# Cold shock domain-containing protein E1 (CSDE1) in Homo sapiens [O75534] (entries 1 to 277 of 1110)

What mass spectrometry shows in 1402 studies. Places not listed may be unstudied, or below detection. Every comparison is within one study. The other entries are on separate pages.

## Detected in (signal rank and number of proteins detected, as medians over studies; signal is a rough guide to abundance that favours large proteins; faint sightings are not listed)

mammary epithelial and breast cancer cell lines; rank 100 of 4300 (1 study)
CHME3 cells; rank 100 of 3800 (1 study)
293T cells (Homo sapiens with Severe acute respiratory syndrome coronavirus 2); rank 160 of 7600 (1 study)
MDA-MB-231-LM2 cells; rank 140 of 5600 (1 study)
fibroblasts (Homo sapiens with Human betaherpesvirus 5); rank 160 of 6900 (1 study)
GSC456 glioblastoma stem cells; rank 160 of 7000 (1 study)
NCI-H929 cells; rank 180 of 8500 (1 study)
MCF7 and T47D cells; rank 170 of 7400 (1 study)
WM239A cells; rank 170 of 7200 (1 study)
fibroblasts (Homo sapiens with Murine respirovirus); rank 180 of 7300 (1 study)
renal proximal tubular epithelial cells (Homo sapiens with BK polyomavirus); rank 200 of 7500 (1 study)
ovarian clear cell carcinoma cells; rank 190 of 6100 (1 study)
urothelial cells (Homo sapiens with BK polyomavirus); rank 210 of 7500 (1 study)
embryoid bodies; rank 210 of 7200 (1 study)
renal proximal tubular epithelial cells; rank 210 of 7500 (1 study)
urothelial cells; rank 210 of 7500 (1 study)
JJN-3 cells; rank 230 of 8400 (1 study)
KBM-7 cells; rank 220 of 7500 (1 study)
SNU-C5 cells; rank 240 of 8000 (1 study)
luminal progenitor cells; rank 200 of 5800 (1 study)
HaCaT cells (Homo sapiens with Human alphaherpesvirus 1); rank 200 of 5800 (1 study)
1BR3-hTERT cells; rank 230 of 7400 (1 study)
SNU-C5 cells (Homo sapiens with Escherichia coli); rank 260 of 9100 (1 study)
UM-UC-3 cells; rank 190 of 4100 (2 studies, 140 to 230)
A549 cells (Homo sapiens with Simian adenovirus Y25 with Severe acute respiratory syndrome coronavirus 2); rank 230 of 6400 (1 study)
RD cells (Homo sapiens with Enterovirus A71); rank 150 of 2600 (1 study)
GP2d cells; rank 230 of 6200 (1 study)
iPSC-derived neuronal cells; rank 260 of 7600 (1 study)
osteosarcoma cells; rank 250 of 7100 (1 study)
HFFF2 cells (Homo sapiens with Human betaherpesvirus 5); rank 260 of 6800 (1 study)
TIG-3 cells; rank 260 of 6700 (1 study)
stem cell-derived cerebral organoids; rank 240 of 5600 (1 study)
NCI-H1568 cells; rank 280 of 7200 (1 study)
MEL202 R625G-DEG cells; rank 290 of 7900 (1 study)
fibroblasts (Homo sapiens with human cytomegalovirus); rank 270 of 6600 (1 study)
MRC-5 cells (Homo sapiens with Simian adenovirus Y25 with Severe acute respiratory syndrome coronavirus 2); rank 260 of 5900 (1 study)
U1 cells (Homo sapiens with Human immunodeficiency virus 1); rank 280 of 6400 (1 study)
cancer cell lines; rank 290 of 6900 (2 studies, 160 to 410)
NT2-D1 cells; rank 240 of 4800 (1 study)
LM2 cells; rank 300 of 7400 (1 study)
hTERT RPE-1 cells; rank 290 of 7100 (3 studies, 270 to 750)
LNCaP AI cells; rank 290 of 6700 (1 study)
iPSC-derived neural cells; rank 320 of 8300 (1 study)
1321N1 cells; rank 370 of 11000 (1 study)
Hs 578T cells; rank 280 of 5600 (2 studies, 95 to 460)
cervical squamous cell carcinoma cells; rank 300 of 6300 (1 study)
AC16 cells (Homo sapiens with Severe acute respiratory syndrome coronavirus 2); rank 250 of 4400 (1 study)
giant cell tumor of bone cells; rank 320 of 7000 (1 study)
A673 cells; rank 290 of 5900 (2 studies, 200 to 380)
Huh7 cells (Homo sapiens with SARS coronavirus); rank 310 of 6500 (1 study)
A549-hACE2 cells (Homo sapiens with Severe acute respiratory syndrome coronavirus 2); rank 320 of 6700 (1 study)
HFFF-TERT fibroblasts (Homo sapiens with Human betaherpesvirus 5); rank 320 of 7000 (2 studies, 290 to 360)
H9 embryonic stem cells; rank 260 of 4600 (1 study)
LS1034 cells; rank 360 of 7900 (1 study)
A549-hACE2 cells; rank 340 of 6700 (1 study)
SCaBER cells; rank 300 of 5400 (1 study)
kidney tubular epithelial cells; rank 400 of 9200 (1 study)
pleura; rank 320 of 5500 (1 study)
SK-N-SH cells (Homo sapiens with Severe acute respiratory syndrome coronavirus 2); rank 290 of 4600 (1 study)
KMS-34 cells; rank 290 of 4700 (1 study)
iPSC-derived astrocytes (Homo sapiens with JC polyomavirus); rank 370 of 7600 (1 study)
osteoblasts; rank 360 of 7100 (1 study)
HFFF-TERT fibroblasts (Homo sapiens with Vaccinia virus); rank 360 of 6900 (2 studies, 320 to 400)
SCC13 cells; rank 290 of 4400 (1 study)
TEX cells; rank 360 of 6800 (1 study)
Ewing sarcoma cells; rank 380 of 7300 (1 study)
Huh7 cells (Homo sapiens with MERS coronavirus); rank 370 of 6900 (1 study)
THP-1 cells (Homo sapiens with Semliki Forest virus); rank 310 of 4900 (1 study)
SNU-423 cells; rank 370 of 6600 (1 study)
HK-2 cells (Homo sapiens with Severe acute respiratory syndrome coronavirus 2); rank 300 of 4300 (1 study)
OECM-1 cells; rank 370 of 6700 (1 study)
SKOV3-IP1 cells; rank 370 of 6300 (1 study)
HFFF-TERT fibroblasts; rank 380 of 6900 (2 studies, 340 to 430)
bladder cancer cell lines; rank 320 of 4900 (1 study)
Patu-T cells; rank 250 of 2800 (1 study)
A431/CCKBR cells; rank 280 of 3500 (1 study)
ERα-CALUX cells; rank 330 of 4700 (1 study)
naive pluripotent stem cells; rank 310 of 4300 (1 study)
OKF6/TERT1 cells; rank 310 of 4100 (1 study)
HFFF-TERT fibroblasts (Homo sapiens with human cytomegalovirus); rank 370 of 5800 (1 study)
A549-ACE2 cells; rank 360 of 5700 (3 studies, 340 to 960)
Huh7 cells (Homo sapiens with Severe acute respiratory syndrome coronavirus 2); rank 370 of 5900 (2 studies, 300 to 440)
MRC-5 cells; rank 330 of 4700 (2 studies, 270 to 400)
U937 cells; rank 370 of 5800 (5 studies, 230 to 470)
SW1710 cells; rank 250 of 2500 (1 study)
MOLT-4 cells; rank 380 of 5600 (2 studies, 340 to 410)
THP-1 macrophages (Homo sapiens with Vaccinia virus); rank 430 of 7200 (1 study)
embryonic stem cells; rank 420 of 7100 (6 studies, 140 to 1100)
UT-7 cells; rank 390 of 5900 (1 study)
lymphoma cell lines; rank 490 of 9100 (1 study)
KM12L4a cells; rank 380 of 5600 (1 study)
A549-ACE2 cells (Homo sapiens with Severe acute respiratory syndrome coronavirus 2); rank 390 of 5700 (3 studies, 370 to 1100)
Kasumi-1 cells; rank 370 of 5000 (2 studies, 190 to 540)
MDA-MB-468 cells; rank 390 of 5600 (5 studies, 96 to 1100)
OCI-Ly1 cells; rank 470 of 7900 (1 study)
prefrontal cortex; rank 490 of 8500 (1 study)
testis; rank 410 of 5700 (1 study)
OV81.2 cells; rank 460 of 7200 (1 study)
RERF-LC-KJ cells; rank 310 of 3300 (1 study)
LN-229 cells; rank 300 of 2900 (1 study)
induced pluripotent stem cells; rank 470 of 7000 (20 studies, middle half 380 to 590)
HFFF2 cells; rank 460 of 6700 (1 study)
Ewing sarcoma xenograft tumors (Homo sapiens with Mus musculus); rank 420 of 5600 (1 study)
Flp-In T-REx 293 cells; rank 510 of 8300 (1 study)
Purkinje cells; rank 330 of 3400 (1 study)
SUM159PT cells; rank 420 of 5600 (5 studies, 160 to 1400)
bone marrow mesenchymal stem cells; rank 420 of 5500 (2 studies, 200 to 640)
SK-MEL-28 cells; rank 470 of 7000 (2 studies, 310 to 640)
HEK293A cells; rank 380 of 4400 (1 study)
cultured cancer cells; rank 520 of 8300 (1 study)
SIG-M5 cells; rank 440 of 5800 (1 study)
A549 cells (Homo sapiens with Human adenovirus C serotype 5); rank 430 of 5600 (1 study)
A1847 cells; rank 380 of 4400 (1 study)
SD-1 cells; rank 440 of 5700 (1 study)
pericytes; rank 470 of 6500 (1 study)
293T cells; rank 430 of 5400 (2 studies, 170 to 680)
HPNE cells; rank 410 of 4900 (1 study)
tumor pericytes; rank 440 of 5600 (1 study)
K029A cells; rank 480 of 6600 (1 study)
urothelial tumor cells; rank 360 of 3700 (1 study)
placenta barrier model; rank 500 of 7000 (1 study)
EOL-1 cells; rank 460 of 5900 (1 study)
U2OS cells; rank 420 of 4800 (20 studies, middle half 360 to 710)
IMR-90 cells; rank 530 of 7500 (1 study)
VM-Cub-1 cells; rank 300 of 2400 (1 study)
A-498 cells; rank 450 of 5300 (2 studies, 430 to 480)
low-grade serous ovarian cancer cells; rank 360 of 3400 (1 study)
PL-21 cells; rank 470 of 5700 (1 study)
HAP1 cells; rank 520 of 7000 (12 studies, middle half 300 to 720)
SK-N-BE(2) cells (Homo sapiens with Human alphaherpesvirus 3); rank 470 of 5600 (1 study)
ML-2 cells; rank 480 of 5800 (1 study)
A431 cells; rank 490 of 6200 (4 studies, 360 to 1100)
PLB-985 cells; rank 480 of 5900 (1 study)
iPSC-derived retinal pigment epithelium; rank 550 of 7600 (1 study)
low-grade serous ovarian carcinoma cell lines; rank 470 of 5500 (1 study)
DAOY cells; rank 490 of 5900 (2 studies, 430 to 560)
GAMG cells; rank 540 of 7000 (2 studies, 320 to 750)
BJ-5ta cells; rank 520 of 6400 (1 study)
KG-1 cells; rank 500 of 6000 (1 study)
pericytes (Homo sapiens with Human immunodeficiency virus 1 with Severe acute respiratory syndrome coronavirus 2); rank 520 of 6500 (1 study)
SW1990 cells; rank 550 of 7000 (1 study)
OCI-AML5 cells; rank 500 of 5900 (1 study)
U251 cells; rank 490 of 5400 (3 studies, 290 to 700)
NCI-H23 cells; rank 490 of 5400 (2 studies, 350 to 630)
LUHMES cells; rank 460 of 4700 (2 studies, 280 to 640)
liver sinusoidal endothelial cells; rank 550 of 6800 (1 study)
HCT116 cells; rank 490 of 5300 (33 studies, middle half 370 to 720)
pluripotent stem cells; rank 510 of 5600 (1 study)
HBEC3-KT cells; rank 460 of 4600 (1 study)
T-REx-293 cells; rank 570 of 7100 (2 studies, 340 to 800)
HUVEC-CS cells; rank 520 of 5900 (1 study)
SKM-1 cells; rank 530 of 6000 (1 study)
CCRF-CEM cells; rank 410 of 3600 (1 study)
Caco-2 cells (Homo sapiens with Severe acute respiratory syndrome coronavirus 2); rank 490 of 5100 (4 studies, 400 to 1200)
endothelial cells; rank 460 of 4300 (1 study)
BT-20 cells; rank 540 of 6000 (2 studies, 270 to 810)
SCC61 cells; rank 400 of 3300 (1 study)
RPTEC/TERT1 cells; rank 410 of 3300 (2 studies, 400 to 410)
Mono-Mac-6 cells; rank 540 of 6000 (1 study)
RS4;11 cells; rank 540 of 5800 (1 study)
urothelial tumoroids; rank 440 of 3800 (1 study)
Flp-In 293 cells; rank 620 of 7700 (1 study)
SQ20B cells; rank 400 of 3200 (1 study)
trophectoderm-like cells; rank 660 of 8600 (1 study)
MD55A3 cells; rank 620 of 7700 (1 study)
HEL92.1.7 cells; rank 550 of 5800 (1 study)
HCCLM3 cells; rank 550 of 5800 (1 study)
neuroblastoma cells; rank 380 of 2700 (2 studies, 120 to 630)
astrocytes (Homo sapiens with Severe acute respiratory syndrome coronavirus 2); rank 540 of 5600 (1 study)
KYSE-270 cells; rank 660 of 8300 (1 study)
HT-1080 cells; rank 520 of 5000 (5 studies, 180 to 860)
A375 cells; rank 550 of 5800 (15 studies, middle half 430 to 1000)
SET-2 cells; rank 560 of 5900 (1 study)
HEK293T cells; rank 520 of 4900 (49 studies, middle half 390 to 780)
ACHN cells; rank 430 of 3400 (1 study)
PEER cells; rank 430 of 3400 (1 study)
MCF7 cells; rank 480 of 4100 (38 studies, middle half 290 to 660)
HCA2 fibroblasts; rank 330 of 2000 (1 study)
OCI-AML2 cells; rank 590 of 6100 (1 study)
KG-1a cells; rank 590 of 6000 (1 study)
pericytes (Homo sapiens with Severe acute respiratory syndrome coronavirus 2); rank 620 of 6500 (1 study)
N/TERT keratinocytes; rank 520 of 4700 (1 study)
lymphoblastoid cells; rank 460 of 3600 (2 studies, 330 to 580)
MM6 cells; rank 590 of 5900 (1 study)
HEK293 cells; rank 560 of 5400 (53 studies, middle half 400 to 870)
neural stem cells; rank 710 of 8400 (2 studies, 680 to 740)
SK-MEL-2 cells; rank 630 of 6600 (1 study)
MOLT-16 cells; rank 450 of 3400 (1 study)
iPS cells; rank 450 of 3400 (5 studies, 350 to 890)
hematopoietic stem cells; rank 460 of 3500 (1 study)
tumor; rank 620 of 6200 (1 study)
SK-MEL-147 cells; rank 700 of 8000 (1 study)
C-28/I2 cells; rank 490 of 3800 (1 study)
RPE1 cells; rank 440 of 3000 (5 studies, 360 to 1100)
SeAx cells; rank 470 of 3500 (1 study)
RKO cells; rank 580 of 5200 (9 studies, middle half 520 to 690)
NCH82 cells; rank 410 of 2600 (1 study)
aortic smooth muscle cells; rank 590 of 5300 (1 study)
JeKo-1 cells; rank 600 of 5500 (1 study)
ES-2 cells; rank 560 of 4800 (1 study)
HEK293T cells (Homo sapiens with Human immunodeficiency virus 1); rank 230 of 800 (1 study)
THP-1 cells; rank 550 of 4400 (20 studies, middle half 470 to 820)
H1792 cells; rank 440 of 2900 (1 study)
BT-549 cells; rank 630 of 5900 (4 studies, 400 to 1800)
QBI-293 cells; rank 700 of 7000 (1 study)
MDA-MB-231 cells; rank 550 of 4300 (38 studies, middle half 340 to 810)
meibomian gland carcinoma cells; rank 510 of 3800 (1 study)
HPDE cells; rank 420 of 2500 (1 study)
cultured breast cell line; rank 700 of 6900 (1 study)
T-ALL cells; rank 580 of 4800 (2 studies, 240 to 930)
Hep3B2.1-7 cells; rank 690 of 6600 (1 study)
astrocytes (Homo sapiens with Human immunodeficiency virus 1 with Severe acute respiratory syndrome coronavirus 2); rank 630 of 5600 (1 study)
nasal mucosa; rank 540 of 4000 (1 study)
A549 cells (Homo sapiens with Influenza A virus); rank 720 of 7100 (4 studies, 550 to 1200)
Mast97 cells; rank 800 of 8700 (1 study)
SGBS preadipocytes; rank 440 of 2600 (1 study)
A549 cells (Homo sapiens with Influenza B virus); rank 620 of 5300 (1 study)
Caco-2 cells; rank 620 of 5200 (5 studies, 440 to 1700)
NB1 cells; rank 780 of 8300 (2 studies, 240 to 1300)
SK-BR-3 cells; rank 640 of 5600 (3 studies, 310 to 740)
pancreatic neuroendocrine neoplasm; rank 720 of 7000 (1 study)
mesenchymal stem cells; rank 600 of 4800 (4 studies, 230 to 1400)
P12-ICHIKAWA cells; rank 500 of 3300 (1 study)
mesangial cells; rank 720 of 6800 (1 study)
NT2 cells; rank 680 of 6100 (2 studies, 580 to 780)
B-ALL cells; rank 370 of 1800 (1 study)
Ramos cells; rank 590 of 4500 (5 studies, 390 to 830)
dermal microvascular endothelial cells; rank 720 of 6700 (2 studies, 480 to 960)
PC-3 and PC-3M cells; rank 450 of 2600 (1 study)
dental pulp stem cells; rank 580 of 4400 (1 study)
LNCaP cells; rank 630 of 5000 (8 studies, middle half 420 to 870)
retinal pigment epithelium; rank 750 of 7100 (1 study)
cortical organoids; rank 620 of 4900 (4 studies, 450 to 780)
A549 cells; rank 700 of 6200 (28 studies, middle half 480 to 990)
activated CD4+ T cells; rank 520 of 3400 (1 study)
MelJuSo cells; rank 630 of 5000 (2 studies, 470 to 800)
LS180 cells; rank 930 of 11000 (1 study)
ABC-1 cells; rank 520 of 3300 (1 study)
HFF-1 cells (Homo sapiens with Human betaherpesvirus 5); rank 640 of 5100 (1 study)
HL-60 cells; rank 560 of 3800 (5 studies, 400 to 890)
gingival fibroblasts (Homo sapiens with Human alphaherpesvirus 1); rank 650 of 5200 (1 study)
BLM cells; rank 800 of 7700 (1 study)
iPSC-derived cardiac cells; rank 760 of 6800 (1 study)
KARPAS-45 cells; rank 530 of 3400 (1 study)
HSB-2 cells; rank 530 of 3300 (1 study)
Jurkat cells; rank 690 of 5600 (19 studies, middle half 470 to 780)
trophoblast stem cells; rank 670 of 5200 (2 studies, 380 to 950)
BT-474 cells; rank 710 of 5800 (4 studies, 260 to 1500)
pancreatic duct-like organoids; rank 660 of 5200 (2 studies, 440 to 880)
T2 cells; rank 630 of 4700 (1 study)
valve interstitial cells; rank 810 of 7600 (1 study)
iPSC-derived neurons; rank 760 of 6800 (6 studies, 400 to 2100)
SH-SY5Y cells; rank 780 of 7100 (16 studies, middle half 590 to 1100)
MAST109 cells; rank 870 of 8700 (1 study)
glioblastoma cells; rank 770 of 6800 (4 studies, 170 to 2000)
92-1 cells; rank 510 of 2900 (1 study)
Caki-2 cells; rank 540 of 3300 (1 study)
Merkel cell carcinoma xenograft tumor (Homo sapiens with Mus musculus); rank 970 of 11000 (1 study)
ARPE-19 cells; rank 770 of 6600 (2 studies, 420 to 1100)
SW48 cells; rank 550 of 3400 (1 study)
LOUCY cells; rank 570 of 3600 (1 study)
OMM2.5 cells; rank 550 of 3400 (1 study)
SK-HEP-1 cells; rank 570 of 3600 (1 study)
143B cells; rank 640 of 4500 (1 study)
SW620 cells; rank 680 of 5000 (6 studies, 320 to 1300)
T24 cells; rank 630 of 4400 (4 studies, 200 to 1400)
NCI-H838 cells; rank 540 of 3100 (1 study)
Caki-1 cells; rank 500 of 2800 (2 studies, 410 to 600)
SK-N-BE(2) cells; rank 780 of 6600 (2 studies, 470 to 1100)
midbrain organoids; rank 640 of 4400 (2 studies, 480 to 790)
colon cancer cells; rank 760 of 6100 (1 study)
A2780 cells; rank 830 of 7300 (3 studies, 780 to 880)
LPS141 cells; rank 790 of 6600 (1 study)
ECRF24 cells; rank 560 of 3300 (1 study)
SUIT-2 cells; rank 460 of 2300 (2 studies, 350 to 580)
RC-K8 cells; rank 860 of 7800 (1 study)
HEK293T cells (Homo sapiens with Human immunodeficiency virus 2); rank 280 of 820 (1 study)